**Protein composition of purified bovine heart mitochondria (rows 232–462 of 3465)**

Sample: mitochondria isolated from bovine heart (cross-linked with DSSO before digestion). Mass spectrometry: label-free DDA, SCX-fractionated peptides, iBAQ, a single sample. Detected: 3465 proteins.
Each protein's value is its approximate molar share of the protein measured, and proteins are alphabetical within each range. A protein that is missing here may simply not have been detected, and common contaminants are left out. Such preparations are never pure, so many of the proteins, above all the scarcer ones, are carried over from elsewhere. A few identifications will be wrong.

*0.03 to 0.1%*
gene	name
ACTB/ACTG1	Actin, cytoplasmic 1
ALDH5A1	Succinate-semialdehyde dehydrogenase
ANXA2	Annexin A2
ATP5IF1	ATPase inhibitor, mitochondrial
ATP5MK	ATP synthase F(0) complex subunit k, mitochondrial
BCKDHA	2-oxoisovalerate dehydrogenase subunit alpha, mitochondrial
BCL2L13	BCL2 like 13
BSG	Basigin
CBR4	3-oxoacyl-[acyl-carrier-protein] reductase
CDH13	Cadherin-13
CNRIP1	CB1 cannabinoid receptor-interacting protein 1
COL6A3	Collagen type VI alpha 3 chain
COQ3	Ubiquinone biosynthesis O-methyltransferase, mitochondrial
COQ5	2-methoxy-6-polyprenyl-1,4-benzoquinol methylase, mitochondrial
COQ7	NADPH-dependent 3-demethoxyubiquinone 3-hydroxylase, mitochondrial
COX14	Cytochrome c oxidase assembly protein COX14
CRIP2	Cysteine-rich protein 2
CUTA	Protein CutA
DHRS4	Dehydrogenase/reductase SDR family member 4
ECH1	Enoyl-CoA hydratase 1
EHD2	EH-domain containing 2
FXYD1	Phospholemman
GPX1	Glutathione peroxidase 1
H1-2/H1-3	Histone H1.2
HIBCH	3-hydroxyisobutyryl-CoA hydrolase, mitochondrial
HINT2	Adenosine 5'-monophosphoramidase HINT2
HIST1H2BJ	Histone H2B
IARS2	Isoleucyl-tRNA synthetase 2, mitochondrial
LDHB	L-lactate dehydrogenase B chain
LONP1	Lon protease homolog, mitochondrial
LRPPRC	Leucine rich pentatricopeptide repeat containing
MACROD1	ADP-ribose glycohydrolase MACROD1
MPC1	Mitochondrial pyruvate carrier 1
MRPL12	Large ribosomal subunit protein bL12m
MT-ATP6	ATP synthase F(0) complex subunit a
MTCH2	Mitochondrial carrier homolog 2
MYOZ2	Myozenin-2
OPA3	Mitochondrial optic atrophy 3 protein isoform b
PCCA	Propionyl-CoA carboxylase subunit alpha
PECR	Peroxisomal trans-2-enoyl-CoA reductase
PLGRKT	Chromosome 9 open reading frame 46 ortholog
PNKD	Probable thioesterase PNKD
PRDX5	Peroxiredoxin-5, mitochondrial
PTGES2	Prostaglandin E synthase 2
RAB1A	RAB1A, member RAS oncogene family
RAC1	Ras-related C3 botulinum toxin substrate 1
RHOA	Transforming protein RhoA
RPLP2	Large ribosomal subunit protein P2
SDHD	Succinate dehydrogenase [ubiquinone] cytochrome b small subunit, mitochondrial
SEC61B	Protein transport protein Sec61 subunit beta
SMIM20	Small integral membrane protein 20
SSBP1	Single-stranded DNA-binding protein, mitochondrial
STOML2	Stomatin (EPB72)-like 2
TIMM21	Mitochondrial import inner membrane translocase subunit Tim21
TMEM65	Transmembrane protein 65
TOMM22	Mitochondrial import receptor subunit TOM22 homolog
TPM3	Tropomyosin alpha-3 chain
TRAP1	Heat shock protein 75 kDa, mitochondrial
TSFM	Elongation factor Ts, mitochondrial
TST	Thiosulfate sulfurtransferase
UBE2D1/UBE2D2/UBE2D3	Ubiquitin-conjugating enzyme E2 D1

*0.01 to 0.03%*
symbol	protein
A0A3Q1LWR2	Dystrophin
AASS	Alpha-aminoadipic semialdehyde synthase, mitochondrial
ABHD10	Palmitoyl-protein thioesterase ABHD10, mitochondrial
ABHD11	sn-1-specific diacylglycerol lipase ABHD11
ACADL	Acyl-CoA dehydrogenase long chain
ACOT13	Acyl-CoA thioesterase 13
ACOT2	ACOT2 protein
ACSF2	Medium-chain acyl-CoA ligase ACSF2, mitochondrial
ADHFE1	Hydroxyacid-oxoacid transhydrogenase, mitochondrial
AGK	AGK protein
ALDH3A2	Aldehyde dehydrogenase
ALDOA	Fructose-bisphosphate aldolase
ANXA3	Annexin A3
ANXA6	Annexin A6
AOC3	Amine oxidase [copper-containing] 3
APOA1	Apolipoprotein A-I
APOC3	Apolipoprotein C-III
ARF3/ARF1/ARF2	ADP-ribosylation factor 3
ARL6IP5	PRA1 family protein 3
ATAD3	ATPase family AAA domain-containing protein 3
ATPAF1	ATP synthase mitochondrial F1 complex assembly factor 1
B2M	Beta-2-microglobulin
BCS1L	Mitochondrial chaperone BCS1
CALU	Calumenin
CAST	Calpastatin
CAVIN2	Caveolae associated protein 2
CD36	Platelet glycoprotein 4
CD47	Leukocyte surface antigen CD47
CDC42	Cell division control protein 42 homolog
CFL1	Cofilin-1
CISD3	CDGSH iron sulfur domain 3
CLYBL	Citrate lyase beta like
CMC1	COX assembly mitochondrial protein homolog
COA1	Cytochrome c oxidase assembly factor 1 homolog
COL6A1	Collagen type VI alpha 1 chain
COL6A2	Collagen type VI alpha 2 chain
COQ10A	Coenzyme Q10 homolog A (S. cerevisiae)
COQ6	Ubiquinone biosynthesis monooxygenase COQ6, mitochondrial
COX20	Cytochrome c oxidase assembly factor COX20
CSRP3	Cysteine and glycine-rich protein 3
CTRB1	Chymotrypsinogen B
DMAC2L	ATP synthase subunit s, mitochondrial
DMD	Uncharacterized protein
DNAJC11	DnaJ homolog subfamily C member 11
DNAJC19	Mitochondrial import inner membrane translocase subunit TIM14
EEF1A1	Elongation factor 1-alpha 1
ENO1	Alpha-enolase
ENO3	Beta-enolase
ETHE1	Persulfide dioxygenase ETHE1, mitochondrial
FABP5	Fatty acid-binding protein 5
FAHD1	Oxaloacetate tautomerase FAHD1, mitochondrial
FAHD2A/FAHD2B	Oxaloacetate tautomerase FAHD2A, mitochondrial
FBN1	Fibrillin-1
FECH	Ferrochelatase, mitochondrial
FGB	Fibrinogen beta chain
FHL2	Four and a half LIM domains protein 2
FIS1	Mitochondrial fission 1 protein
G3N0S9	Sushi domain-containing protein
GCDH	Glutaryl-CoA dehydrogenase, mitochondrial
GFM1	Elongation factor G, mitochondrial
GK	Glycerol kinase
GNAO1	Guanine nucleotide-binding protein G(o) subunit alpha
GNAS	Guanine nucleotide-binding protein G(s) subunit alpha isoforms short
GNB2	Guanine nucleotide-binding protein G(I)/G(S)/G(T) subunit beta-2
GNG7	Guanine nucleotide-binding protein G(I)/G(S)/G(O) subunit gamma-7
GRPEL1	GrpE protein homolog 1, mitochondrial
HCCS	Holocytochrome c-type synthase
HDHD5	Haloacid dehalogenase like hydrolase domain containing 5
HHATL	Hedgehog acyltransferase-like
HSP90AA1	Heat shock protein HSP 90-alpha
HSP90B1	Endoplasmin
HSPA5	Endoplasmic reticulum chaperone BiP
HSPA8	Heat shock cognate 71 kDa protein
HSPB6	Heat shock protein beta-6
L2HGDH	L-2-hydroxyglutarate dehydrogenase, mitochondrial
LAP3	Cytosol aminopeptidase
LMNA	Lamin A/C
LYRM7	Complex III assembly factor LYRM7
MAOB	Amine oxidase [flavin-containing] B
MCCC1	Methylcrotonoyl-CoA carboxylase 1
MCCC2	Methylcrotonoyl-CoA carboxylase 2
MDH1	Malate dehydrogenase, cytoplasmic
ME2	Malic enzyme
MECR	Enoyl-[acyl-carrier-protein] reductase, mitochondrial
MGST3	Glutathione S-transferase 3, mitochondrial
MIX23	Protein MIX23
MMUT	Methylmalonyl-CoA mutase, mitochondrial
MRPL11	Large ribosomal subunit protein uL11m
MRPL24	Large ribosomal subunit protein uL24m
MRPL30	Large ribosomal subunit protein uL30m
MRPL41	MRPL41 protein
MRPS26	Small ribosomal subunit protein mS26
MRPS6	Small ribosomal subunit protein bS6m
MT-CO1	Cytochrome c oxidase subunit 1
MT-ND4	NADH-ubiquinone oxidoreductase chain 4
MTFP1	Mitochondrial fission process 1
MTX2	Metaxin 2
MYL6	Myosin light polypeptide 6
NAXE	NAD(P)H-hydrate epimerase
NDUFAF3	NADH dehydrogenase [ubiquinone] 1 alpha subcomplex assembly factor 3
NDUFAF4	NADH dehydrogenase [ubiquinone] 1 alpha subcomplex assembly factor 4
NDUFC1	NADH dehydrogenase [ubiquinone] 1 subunit C1, mitochondrial
NFU1	NFU1 iron-sulfur cluster scaffold
NME2	Nucleoside diphosphate kinase B
OPA1	OPA1, mitochondrial dynamin like GTPase
PACSIN3	Protein kinase C and casein kinase substrate in neurons 3
PAM16	Presequence translocase associated motor 16
PARK7	Parkinson disease protein 7 homolog
PCBD2	Uncharacterized protein
PDGFRB	Platelet-derived growth factor receptor beta
PDIA3	Protein disulfide-isomerase A3
PDPR	Pyruvate dehydrogenase phosphatase regulatory subunit, mitochondrial
PFKM	ATP-dependent 6-phosphofructokinase, muscle type
PGAM5	PGAM family member 5, mitochondrial serine/threonine protein phosphatase
PNPT1	Polyribonucleotide nucleotidyltransferase 1
PPA2	Pyrophosphatase (inorganic) 2
PPIA	Peptidyl-prolyl cis-trans isomerase A
PRXL2B	Prostamide/prostaglandin F synthase
RAB11B	Ras-related protein Rab-11B
RAB2A	RAB2A, member RAS oncogene family
RAB5B	RAB5B, member RAS oncogene family
RAB5C	Ras-related protein Rab-5C
RAB6A	Uncharacterized protein
RAB7A	Ras-related protein Rab-7a
RALA	RAS like proto-oncogene A
RALB	RALB protein
RAP1B	Ras-related protein Rap-1b
RDH13	Retinol dehydrogenase 13
RPL14	Large ribosomal subunit protein eL14
RPL18	Large ribosomal subunit protein eL18
RPL19	Large ribosomal subunit protein eL19
RPL23A	Large ribosomal subunit protein uL23
RPL36A	Large ribosomal subunit protein eL42
RPL4	Large ribosomal subunit protein uL4
RPL7A	Large ribosomal subunit protein eL8
RPLP0	Large ribosomal subunit protein uL10
RPLP1	Large ribosomal subunit protein P1
SERPINH1	Serpin H1
SGCD	Sarcoglycan delta
SIRT3	NAD-dependent protein deacetylase
SIRT5	NAD-dependent protein deacylase sirtuin-5, mitochondrial
SLC16A1	Monocarboxylate transporter 1
SLC25A1	Tricarboxylate transport protein, mitochondrial
SLC25A13	Solute carrier family 25 member 13
SLC25A6	ADP/ATP translocase 3
SLC35A4	Solute carrier family 35 member A4
SMIM12	Small integral membrane protein 12
SMIM4	Small integral membrane protein 4
SMIM8	Small integral membrane protein 8
SPTAN1	Spectrin alpha, non-erythrocytic 1
SPTBN1	Spectrin beta chain
STOM	STOM protein
SURF1	SURF1-like protein
SYNJ2BP	Synaptojanin-2-binding protein
TFAM	Transcription factor A, mitochondrial
TIMM44	Mitochondrial import inner membrane translocase subunit TIM44
TIMM50	Mitochondrial import inner membrane translocase subunit TIM50
TIMM9	Mitochondrial import inner membrane translocase subunit Tim9
TMEM109	Transmembrane protein 109
TMEM143	Transmembrane protein 143
TMEM14C	Transmembrane protein 14C
TMEM70	Transmembrane protein 70, mitochondrial
TMOD1	Tropomodulin-1
TOMM70	Translocase of outer mitochondrial membrane 70
TPI1	Triosephosphate isomerase
TUBB2A	Tubulin beta chain
TXNRD2	Thioredoxin reductase 2, mitochondrial
UQCC2	Ubiquinol-cytochrome c reductase complex assembly factor 2
VCL	Vinculin
YWHAE	14-3-3 protein epsilon